== LOC112445649, Histone H4, Bos taurus [P62803] ==

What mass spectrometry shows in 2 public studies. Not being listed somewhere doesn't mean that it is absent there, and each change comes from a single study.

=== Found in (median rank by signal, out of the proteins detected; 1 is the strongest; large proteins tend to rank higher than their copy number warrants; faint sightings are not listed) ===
  embryo: rank 140 of 1700 (1 study)
  8-12 cell embryo: rank 150 of 1600 (1 study)
  blastocyst: rank 220 of 2000 (1 study)
  4-6 cell embryo: rank 300 of 1600 (1 study)

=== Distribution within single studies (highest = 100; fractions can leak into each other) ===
  blastocyst 100, 8-12 cell embryo 59, 4-6 cell embryo 32